**SNX3 (Sorting nexin-3), Equus caballus**

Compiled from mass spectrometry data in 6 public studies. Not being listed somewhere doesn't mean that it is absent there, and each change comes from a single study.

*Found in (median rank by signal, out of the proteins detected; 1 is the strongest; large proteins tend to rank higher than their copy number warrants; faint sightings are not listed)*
- superficial digital flexor tendon [#780 of 4600 (1 study)]
- common digital extensor tendon [#750 of 3800 (1 study)]
- deep digital flexor tendon [#860 of 3900 (1 study)]
- endometrium [#680 of 2000 (1 study)]
- left ventricle [#1000 of 4500 (1 study)]
- right ventricle [#1200 of 4600 (1 study)]
- right atrium [#1400 of 3900 (2 studies, 1200 to 1700)]
- left atrium [#1500 of 3800 (2 studies, 1200 to 1900)]
- articular cartilage [#1400 of 3000 (1 study)]
- myofibroblasts [#2100 of 3200 (1 study)]